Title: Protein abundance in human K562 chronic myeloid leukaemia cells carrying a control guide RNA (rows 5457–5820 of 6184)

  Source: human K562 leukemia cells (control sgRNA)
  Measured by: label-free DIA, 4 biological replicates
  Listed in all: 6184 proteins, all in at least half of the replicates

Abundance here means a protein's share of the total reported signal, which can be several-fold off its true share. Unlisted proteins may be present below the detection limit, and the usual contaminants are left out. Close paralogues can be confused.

Gene name	Name	Amount (ppm)	Seen in
TM7SF3	Transmembrane 7 superfamily member 3	5.8	4/4
TADA2B	Transcriptional adapter 2-beta	5.8	4/4
RBPJ	Recombining binding protein suppressor of hairless	5.8	4/4
MLLT10	Protein AF-10	5.7	4/4
SLC19A2	Thiamine transporter 1	5.7	4/4
BDH2	Dehydrogenase/reductase SDR family member 6	5.7	4/4
CAMKK2	Calcium/calmodulin-dependent protein kinase kinase 2	5.7	4/4
RUSC2	AP-4 complex accessory subunit RUSC2	5.7	4/4
PRR14	Proline-rich protein 14	5.7	4/4
ATG2A	Autophagy-related protein 2 homolog A	5.7	4/4
PCGF6	Polycomb group RING finger protein 6	5.7	4/4
PRR11	Proline-rich protein 11	5.7	4/4
MCRIP2	MAPK regulated corepressor interacting protein 2	5.7	4/4
SIRT6	NAD-dependent protein deacylase sirtuin-6	5.7	4/4
EIF2AK4	eIF-2-alpha kinase GCN2	5.7	4/4
ROBO2	Roundabout homolog 2	5.7	4/4
PRR3	Proline-rich protein 3	5.7	4/4
MED13L	Mediator of RNA polymerase II transcription subunit 13-like	5.7	4/4
NEPRO	Nucleolus and neural progenitor protein	5.7	4/4
CEP250	Centrosome-associated protein CEP250	5.7	4/4
KDM1B	Lysine-specific histone demethylase 2	5.7	4/4
NANP	N-acylneuraminate-9-phosphatase	5.6	4/4
BEND3	BEN domain-containing protein 3	5.6	4/4
OSBPL6	Oxysterol-binding protein-related protein 6	5.6	4/4
NACC2/NACC1	Nucleus accumbens-associated protein 2	5.6	4/4
RPS6KA5	Ribosomal protein S6 kinase alpha-5	5.6	4/4
MTG2	Mitochondrial ribosome-associated GTPase 2	5.6	4/4
CWC25	Pre-mRNA-splicing factor CWC25 homolog	5.6	4/4
PDCD7	Programmed cell death protein 7	5.6	4/4
GGT7	Glutathione hydrolase 7	5.6	4/4
ING1	Inhibitor of growth protein 1	5.6	4/4
HPS6	BLOC-2 complex member HPS6	5.6	3/4
RAB29	Ras-related protein Rab-7L1	5.6	4/4
TMEM65	Transmembrane protein 65	5.6	4/4
RAI1	Retinoic acid-induced protein 1	5.6	4/4
SULT1A3/SULT1A4	Sulfotransferase 1A3	5.6	2/4
PCYOX1L	Prenylcysteine oxidase 1-like	5.6	4/4
ACSF2	Medium-chain acyl-CoA ligase ACSF2, mitochondrial	5.6	4/4
NUDT6	Nucleoside diphosphate-linked moiety X motif 6	5.6	4/4
B4GALT7	Beta-1,4-galactosyltransferase 7	5.6	4/4
ZBTB7B	Zinc finger and BTB domain-containing protein 7B	5.6	4/4
CHD3	Chromodomain-helicase-DNA-binding protein 3	5.6	4/4
THTPA	Thiamine-triphosphatase	5.6	4/4
RIC1	Guanine nucleotide exchange factor subunit RIC1	5.6	4/4
DCAF10	DDB1- and CUL4-associated factor 10	5.5	4/4
LENG1	Leukocyte receptor cluster member 1	5.5	4/4
LARP1B	La-related protein 1B	5.5	4/4
MFF	Mitochondrial fission factor	5.5	4/4
GRAMD4	GRAM domain-containing protein 4	5.5	4/4
SRSF8	Serine/arginine-rich splicing factor 8	5.5	4/4
CASP2	Caspase-2	5.5	4/4
WDR25	WD repeat-containing protein 25	5.5	4/4
GON4L	GON-4-like protein	5.5	4/4
ZNF384	Zinc finger protein 384	5.5	4/4
ATP13A2	Polyamine-transporting ATPase 13A2	5.5	4/4
CEP120	Centrosomal protein of 120 kDa	5.5	4/4
ECE1	Endothelin-converting enzyme 1	5.5	4/4
NT5DC3	5'-nucleotidase domain-containing protein 3	5.5	4/4
LMTK2	Serine/threonine-protein kinase LMTK2	5.5	4/4
TAX1BP3	Tax1-binding protein 3	5.5	4/4
MAF1	Repressor of RNA polymerase III transcription MAF1 homolog	5.4	4/4
BICRAL	BRD4-interacting chromatin-remodeling complex-associated protein-like	5.4	4/4
DNAJC16	DnaJ homolog subfamily C member 16	5.4	4/4
ABCA3	Phospholipid-transporting ATPase ABCA3	5.4	4/4
KCTD9	BTB/POZ domain-containing protein KCTD9	5.4	4/4
IFT20	Intraflagellar transport protein 20 homolog	5.4	4/4
PTPRS	Receptor-type tyrosine-protein phosphatase S	5.4	4/4
KLHL22	Kelch-like protein 22	5.4	4/4
FBXL15	F-box/LRR-repeat protein 15	5.4	3/4
TBC1D22B	TBC1 domain family member 22B	5.4	4/4
BACH1	Transcription regulator protein BACH1	5.4	4/4
ZNF629	Zinc finger protein 629	5.4	4/4
ACTR5	Actin-related protein 5	5.4	4/4
KLHDC3	Kelch domain-containing protein 3	5.4	4/4
DTX2	Probable E3 ubiquitin-protein ligase DTX2	5.4	4/4
UPF3A	Regulator of nonsense transcripts 3A	5.3	4/4
ZBTB33	Transcriptional regulator Kaiso	5.3	4/4
XRCC3	DNA repair protein XRCC3	5.3	4/4
SH3GL3	Endophilin-A3	5.3	4/4
CHAC2	Glutathione-specific gamma-glutamylcyclotransferase 2	5.3	4/4
LRIG2	Leucine-rich repeats and immunoglobulin-like domains protein 2	5.3	4/4
RGS14	Regulator of G-protein signaling 14	5.3	4/4
GSTM2	Glutathione S-transferase Mu 2	5.3	4/4
CIAO3	Cytosolic iron-sulfur assembly component 3	5.3	4/4
WRAP53	Telomerase Cajal body protein 1	5.3	3/4
INPP5K	Inositol polyphosphate 5-phosphatase K	5.3	4/4
ZBTB43	Zinc finger and BTB domain-containing protein 43	5.3	4/4
CLEC11A	C-type lectin domain family 11 member A	5.3	4/4
GTPBP6	Putative GTP-binding protein 6	5.3	4/4
SPG11	Spatacsin	5.3	4/4
IGSF8	Immunoglobulin superfamily member 8	5.3	4/4
C1GALT1	Glycoprotein-N-acetylgalactosamine 3-beta-galactosyltransferase 1	5.3	4/4
RFFL	E3 ubiquitin-protein ligase rififylin	5.3	4/4
NDUFA3	NADH dehydrogenase [ubiquinone] 1 alpha subcomplex subunit 3	5.3	4/4
ZZEF1	Zinc finger ZZ-type and EF-hand domain-containing protein 1	5.2	4/4
IFRD1	Interferon-related developmental regulator 1	5.2	4/4
SECISBP2	Selenocysteine insertion sequence-binding protein 2	5.2	4/4
CEP72	Centrosomal protein of 72 kDa	5.2	4/4
PLA2G15	Lysosomal phospholipase A and acyltransferase	5.2	4/4
PRDM10	PR domain zinc finger protein 10	5.2	4/4
GEN1	Flap endonuclease GEN homolog 1	5.2	4/4
ITCH	E3 ubiquitin-protein ligase Itchy homolog	5.2	4/4
PGK2	Phosphoglycerate kinase 2	5.2	2/4
ZNF277	Zinc finger protein 277	5.2	4/4
C2CD5	C2 domain-containing protein 5	5.2	4/4
CMC4	Cx9C motif-containing protein 4	5.2	3/4
MTFR2	Mitochondrial fission regulator 2	5.2	4/4
PRMT9	Protein arginine N-methyltransferase 9	5.1	4/4
CHCHD6	MICOS complex subunit MIC25	5.1	4/4
NEIL2	Endonuclease 8-like 2	5.1	4/4
KIAA1191	Putative monooxygenase p33MONOX	5.1	4/4
CLN3	Battenin	5.1	4/4
GPCPD1	Glycerophosphocholine phosphodiesterase GPCPD1	5.1	4/4
NXF2/NXF5	Nuclear RNA export factor 2	5.1	4/4
CA13	Carbonic anhydrase 13	5.1	4/4
SLC38A9	Neutral amino acid transporter 9	5.1	4/4
RAD54L	DNA repair and recombination protein RAD54-like	5.1	4/4
PCGF1	Polycomb group RING finger protein 1	5.1	4/4
RNF31	E3 ubiquitin-protein ligase RNF31	5.1	4/4
TNFRSF10A	Tumor necrosis factor receptor superfamily member 10A	5.1	4/4
GLA	Alpha-galactosidase A	5.1	4/4
SPATS2	Spermatogenesis-associated serine-rich protein 2	5.1	4/4
ICE2	Little elongation complex subunit 2	5.1	4/4
E2F4	Transcription factor E2F4	5	4/4
FBXO28	F-box only protein 28	5	3/4
COL15A1	Collagen alpha-1(XV) chain	5	4/4
SCIN	Scinderin	5	4/4
SPECC1L	Cytospin-A	5	4/4
C22orf39	Synaptic plasticity regulator PANTS	5	4/4
CEP112	Centrosomal protein of 112 kDa	5	4/4
CENPQ	Centromere protein Q	5	4/4
TMEM222	Transmembrane protein 222	5	4/4
NAGLU	Alpha-N-acetylglucosaminidase	5	4/4
GARRE1	Granule associated Rac and RHOG effector protein 1	5	4/4
OSBPL11	Oxysterol-binding protein-related protein 11	5	4/4
ANAPC15	Anaphase-promoting complex subunit 15	5	4/4
NTRK1	High affinity nerve growth factor receptor	5	4/4
TCP11L2	T-complex protein 11-like protein 2	5	4/4
MDK	Midkine	4.9	4/4
ARL4A	ADP-ribosylation factor-like protein 4A	4.9	4/4
KIFAP3	Kinesin-associated protein 3	4.9	4/4
CLASRP	CLK4-associating serine/arginine rich protein	4.9	4/4
FBXO5	F-box only protein 5	4.9	4/4
TAF10	Transcription initiation factor TFIID subunit 10	4.9	4/4
STMN3	Stathmin-3	4.9	4/4
TBC1D17	TBC1 domain family member 17	4.9	3/4
SLC27A1	Long-chain fatty acid transport protein 1	4.9	4/4
HEATR5B	HEAT repeat-containing protein 5B	4.9	4/4
POM121	Nuclear envelope pore membrane protein POM 121	4.9	4/4
CARD11	Caspase recruitment domain-containing protein 11	4.9	4/4
CCNL2	Cyclin-L2	4.9	4/4
MCUB	Calcium uniporter regulatory subunit MCUb, mitochondrial	4.9	4/4
NF2	Merlin	4.9	4/4
CEP97	Centrosomal protein of 97 kDa	4.9	4/4
TMEM186	Transmembrane protein 186	4.9	4/4
RGS3	Regulator of G-protein signaling 3	4.8	4/4
ARID4A	AT-rich interactive domain-containing protein 4A	4.8	4/4
CMC1	COX assembly mitochondrial protein homolog	4.8	4/4
IFI16	Gamma-interferon-inducible protein 16	4.8	4/4
GPN2	GPN-loop GTPase 2	4.8	4/4
NCOR2	Nuclear receptor corepressor 2	4.8	4/4
UBN1	Ubinuclein-1	4.8	4/4
TDRD7	Tudor domain-containing protein 7	4.8	4/4
ATR	Serine/threonine-protein kinase ATR	4.8	4/4
PRSS21	Testisin	4.8	4/4
ARHGAP21	Rho GTPase-activating protein 21	4.8	4/4
PMS1	PMS1 protein homolog 1	4.8	4/4
CCDC28A	Coiled-coil domain-containing protein 28A	4.8	4/4
C1orf174	UPF0688 protein C1orf174	4.8	4/4
L3MBTL2	Lethal(3)malignant brain tumor-like protein 2	4.8	4/4
MAN2B2	Epididymis-specific alpha-mannosidase	4.8	4/4
KDM8	Bifunctional peptidase and arginyl-hydroxylase JMJD5	4.8	4/4
TAF1C	TATA box-binding protein-associated factor RNA polymerase I subunit C	4.7	4/4
WAS	Actin nucleation-promoting factor WAS	4.7	4/4
PRKAR1B	cAMP-dependent protein kinase type I-beta regulatory subunit	4.7	4/4
FBXO11	F-box only protein 11	4.7	4/4
TAB3	TGF-beta-activated kinase 1 and MAP3K7-binding protein 3	4.7	4/4
NUP42	Nucleoporin NUP42	4.7	4/4
CDC7	Cell division cycle 7-related protein kinase	4.7	4/4
FYCO1	FYVE and coiled-coil domain-containing protein 1	4.7	4/4
RBM15B	Putative RNA-binding protein 15B	4.7	4/4
ATP13A3	Polyamine-transporting ATPase 13A3	4.7	4/4
MTFR1	Mitochondrial fission regulator 1	4.7	4/4
MTNAP1	Mitochondrial nucleoid-associated protein 1	4.7	4/4
DOT1L	Histone-lysine N-methyltransferase, H3 lysine-79 specific	4.7	4/4
TMEM59	Transmembrane protein 59	4.7	4/4
SPICE1	Spindle and centriole-associated protein 1	4.7	4/4
MAPDA	N6-Methyl-AMP deaminase	4.7	4/4
AFTPH	Aftiphilin	4.6	4/4
EEIG2	EEIG family member 2	4.6	4/4
MED13	Mediator of RNA polymerase II transcription subunit 13	4.6	4/4
SPOP	Speckle-type POZ protein	4.6	3/4
KNDC1	Kinase non-catalytic C-lobe domain-containing protein 1	4.6	4/4
HVCN1	Voltage-gated hydrogen channel 1	4.6	4/4
L1RE1	LINE-1 retrotransposable element ORF1 protein	4.6	4/4
ATP4A	Potassium-transporting ATPase alpha chain 1	4.6	4/4
GALNT12	Polypeptide N-acetylgalactosaminyltransferase 12	4.6	4/4
TRIM32	E3 ubiquitin-protein ligase TRIM32	4.6	4/4
ARSB	Arylsulfatase B	4.5	4/4
TNRC6B	Trinucleotide repeat-containing gene 6B protein	4.5	4/4
CCDC117	Coiled-coil domain-containing protein 117	4.5	4/4
PIAS1	E3 SUMO-protein ligase PIAS1	4.5	4/4
DCAF16	DDB1- and CUL4-associated factor 16	4.5	4/4
SPG7	Mitochondrial inner membrane m-AAA protease component paraplegin	4.5	4/4
ZNFX1	NFX1-type zinc finger-containing protein 1	4.5	4/4
PEX26	Peroxisome assembly protein 26	4.5	4/4
IFT74	Intraflagellar transport protein 74 homolog	4.5	4/4
TFPI	Tissue factor pathway inhibitor	4.5	4/4
JUN	Transcription factor Jun	4.5	4/4
TCIRG1	V-type proton ATPase 116 kDa subunit a 3	4.5	4/4
GMEB2	Glucocorticoid modulatory element-binding protein 2	4.5	4/4
LRRC41	Leucine-rich repeat-containing protein 41	4.5	4/4
BLOC1S2	Biogenesis of lysosome-related organelles complex 1 subunit 2	4.4	3/4
TRMT10A	tRNA methyltransferase 10 homolog A	4.4	4/4
TPK1	Thiamine pyrophosphokinase 1	4.4	4/4
CREBBP	CREB-binding protein	4.4	4/4
ATF3	Cyclic AMP-dependent transcription factor ATF-3	4.4	4/4
PTPRJ	Receptor-type tyrosine-protein phosphatase eta	4.4	3/4
ZNF184	Zinc finger protein 184	4.4	4/4
MFSD8	Major facilitator superfamily domain-containing protein 8	4.4	4/4
ZNF770	Zinc finger protein 770	4.4	4/4
NHEJ1	Non-homologous end-joining factor 1	4.4	4/4
EXO1	Exonuclease 1	4.3	4/4
PARP2	Poly [ADP-ribose] polymerase 2	4.3	4/4
PEX16	Peroxisomal membrane protein PEX16	4.3	4/4
TCF4	Transcription factor 4	4.3	4/4
MTRES1	Mitochondrial transcription rescue factor 1	4.3	4/4
ETS1	Protein C-ets-1	4.3	4/4
POLR3G	DNA-directed RNA polymerase III subunit RPC7	4.3	4/4
ARHGAP19	Rho GTPase-activating protein 19	4.3	3/4
KIF18B	Kinesin-like protein KIF18B	4.3	4/4
DNAJB14	DnaJ homolog subfamily B member 14	4.3	3/4
GPR180	Integral membrane protein GPR180	4.3	4/4
RAB5IF	GEL complex subunit OPTI	4.3	4/4
YBEY	Endoribonuclease YbeY	4.3	3/4
NFX1	Transcriptional repressor NF-X1	4.3	4/4
ZRSR2	U2 small nuclear ribonucleoprotein auxiliary factor 35 kDa subunit-related protein 2	4.3	4/4
SYNJ1	Synaptojanin-1	4.3	4/4
ZBTB38	Zinc finger and BTB domain-containing protein 38	4.3	4/4
ATF6	Cyclic AMP-dependent transcription factor ATF-6 alpha	4.2	4/4
FAM83H	Protein FAM83H	4.2	4/4
FCSK	L-fucose kinase	4.2	4/4
GBA2	Non-lysosomal glucosylceramidase	4.2	4/4
SREBF2	Sterol regulatory element-binding protein 2	4.2	4/4
PLCL1	Inactive phospholipase C-like protein 1	4.2	4/4
GLTP	Glycolipid transfer protein	4.2	4/4
DDIT3	DNA damage-inducible transcript 3 protein	4.2	4/4
PET100	Protein PET100 homolog, mitochondrial	4.2	3/4
TFDP1	Transcription factor Dp-1	4.2	4/4
SHKBP1	SH3KBP1-binding protein 1	4.2	4/4
ALKBH1	Nucleic acid dioxygenase ALKBH1	4.2	4/4
CD99	CD99 antigen	4.2	4/4
CCDC28B	Coiled-coil domain-containing protein 28B	4.2	4/4
FANCG	Fanconi anemia group G protein	4.1	4/4
WBP4	WW domain-binding protein 4	4.1	4/4
CLSPN	Claspin	4.1	4/4
PRNP	Major prion protein	4.1	4/4
AGAP1	Arf-GAP with GTPase, ANK repeat and PH domain-containing protein 1	4.1	4/4
DENND2A	DENN domain-containing protein 2A	4.1	3/4
EME1	Structure-specific endonuclease subunit EME1	4.1	4/4
ZSWIM8	Zinc finger SWIM domain-containing protein 8	4.1	4/4
BRD1	Bromodomain-containing protein 1	4.1	4/4
FAM185A	Protein FAM185A	4.1	4/4
MTRF1	Peptide chain release factor 1, mitochondrial	4.1	3/4
FZD2	Frizzled-2	4.1	4/4
SDHAF1	Succinate dehydrogenase assembly factor 1, mitochondrial	4.1	4/4
NEURL4	Neuralized-like protein 4	4.1	4/4
BICRA	BRD4-interacting chromatin-remodeling complex-associated protein	4.1	4/4
HECTD4	Probable E3 ubiquitin-protein ligase HECTD4	4.1	4/4
CISD3	CDGSH iron-sulfur domain-containing protein 3, mitochondrial	4	4/4
FAM117B	Protein FAM117B	4	4/4
ETV6	Transcription factor ETV6	4	4/4
MKRN3	E3 ubiquitin-protein ligase makorin-3	4	4/4
STK11	Serine/threonine-protein kinase STK11	4	4/4
C16orf87	UPF0547 protein C16orf87	4	4/4
SLC26A6	Solute carrier family 26 member 6	4	4/4
AP5B1	AP-5 complex subunit beta-1	4	4/4
SNX30	Sorting nexin-30	3.9	4/4
EPN2/EPN3	Epsin-2	3.9	4/4
E4F1	Transcription factor E4F1	3.9	4/4
APOBEC3D	DNA dC->dU-editing enzyme APOBEC-3D	3.9	4/4
CRMP1/DPYSL2	Dihydropyrimidinase-related protein 1	3.9	4/4
MYO1G	Unconventional myosin-Ig	3.9	4/4
MYBL2	Myb-related protein B	3.9	4/4
CIR1	Corepressor interacting with RBPJ 1	3.9	4/4
NCOA4	Nuclear receptor coactivator 4	3.9	3/4
TEPSIN	AP-4 complex accessory subunit Tepsin	3.9	4/4
TPRN	Taperin	3.8	3/4
TMEM63B	Mechanosensitive cation channel TMEM63B	3.8	4/4
WWOX	WW domain-containing oxidoreductase	3.8	4/4
RAB3IP	Rab-3A-interacting protein	3.8	4/4
RANBP6	Ran-binding protein 6	3.8	4/4
BICD1	Protein bicaudal D homolog 1	3.8	4/4
CENATAC	Centrosomal AT-AC splicing factor	3.8	4/4
KAT5	Histone acetyltransferase KAT5	3.8	4/4
CENPN	Centromere protein N	3.8	4/4
WDCP	WD repeat and coiled-coil-containing protein	3.8	4/4
LRP10	Low-density lipoprotein receptor-related protein 10	3.8	4/4
ANPEP	Aminopeptidase N	3.8	4/4
BACC1	BPTF-associated chromatin complex component 1	3.8	4/4
TTC21B	Tetratricopeptide repeat protein 21B	3.8	4/4
ANKRD11	Ankyrin repeat domain-containing protein 11	3.8	4/4
DENND6A	Protein DENND6A	3.8	4/4
ING3	Inhibitor of growth protein 3	3.8	3/4
SZT2	KICSTOR complex protein SZT2	3.7	4/4
CCM2	Cerebral cavernous malformations 2 protein	3.7	4/4
TRAF4	TNF receptor-associated factor 4	3.7	4/4
WNK4	Serine/threonine-protein kinase WNK4	3.7	4/4
TANK	TRAF family member-associated NF-kappa-B activator	3.7	4/4
GEMIN8	Gem-associated protein 8	3.7	4/4
KAT6A	Histone acetyltransferase KAT6A	3.7	4/4
HMX3	Homeobox protein HMX3	3.7	4/4
MYLK3	Myosin light chain kinase 3	3.7	4/4
EVI2B	Protein EVI2B	3.7	4/4
TTC5	Tetratricopeptide repeat protein 5	3.7	4/4
SARG	Specifically androgen-regulated gene protein	3.7	4/4
ZNF275	Zinc finger protein 275	3.6	4/4
SNX33	Sorting nexin-33	3.6	4/4
CRACR2A	EF-hand calcium-binding domain-containing protein 4B	3.6	4/4
MCOLN1	Mucolipin-1	3.6	4/4
RAB11FIP4	Rab11 family-interacting protein 4	3.6	4/4
PTGS1	Prostaglandin G/H synthase 1	3.6	4/4
PLEKHG4	Puratrophin-1	3.6	4/4
SNX4	Sorting nexin-4	3.6	4/4
PIBF1	Progesterone-induced-blocking factor 1	3.6	4/4
TGFBR3	Transforming growth factor beta receptor type 3	3.6	4/4
TMEM120B	Transmembrane protein 120B	3.6	4/4
COL6A3	Collagen alpha-3(VI) chain	3.6	4/4
IVNS1ABP	Influenza virus NS1A-binding protein	3.6	4/4
TAF9B	Transcription initiation factor TFIID subunit 9B	3.5	4/4
CEP152	Centrosomal protein of 152 kDa	3.5	4/4
TNRC6A	Trinucleotide repeat-containing gene 6A protein	3.5	4/4
ARRB2	Beta-arrestin-2	3.5	4/4
ERMAP	Erythroid membrane-associated protein	3.5	3/4
FUNDC1	FUN14 domain-containing protein 1	3.5	4/4
PEX7	Peroxisomal targeting signal 2 receptor	3.5	4/4
KIF3B	Kinesin-like protein KIF3B	3.5	4/4
CD82	CD82 antigen	3.5	4/4
TOR2A	Torsin-2A	3.5	3/4
TPRG1L	Tumor protein p63-regulated gene 1-like protein	3.5	4/4
ZBTB7A	Zinc finger and BTB domain-containing protein 7A	3.5	4/4
PASK	PAS domain-containing serine/threonine-protein kinase	3.5	4/4
LMBR1	Limb region 1 protein homolog	3.5	4/4
PGM2L1	Glucose 1,6-bisphosphate synthase	3.5	4/4
KIF20B	Kinesin-like protein KIF20B	3.5	4/4
TOPBP1	DNA topoisomerase 2-binding protein 1	3.4	4/4
FAM234A	Protein FAM234A	3.4	4/4
AP4B1	AP-4 complex subunit beta-1	3.4	4/4
TWNK	Twinkle mtDNA helicase	3.4	4/4
ATM	Serine-protein kinase ATM	3.4	4/4
NCOA2	Nuclear receptor coactivator 2	3.4	4/4
ARHGAP45	Rho GTPase-activating protein 45	3.4	4/4
PER3	Period circadian protein homolog 3	3.4	4/4
NCKAP5L	Nck-associated protein 5-like	3.3	4/4
KLF16	Krueppel-like factor 16	3.3	4/4
TRIM58	E3 ubiquitin-protein ligase TRIM58	3.3	4/4
TEX30	Testis-expressed protein 30	3.3	4/4
ABHD4	(Lyso)-N-acylphosphatidylethanolamine lipase	3.3	4/4
ANKRD50	Ankyrin repeat domain-containing protein 50	3.3	4/4
RCN3	Reticulocalbin-3	3.3	4/4
RESF1	Retroelement silencing factor 1	3.3	4/4
ZNF830	Zinc finger protein 830	3.3	4/4
C18orf21	UPF0711 protein C18orf21	3.3	4/4
GSTM4	Glutathione S-transferase Mu 4	3.3	4/4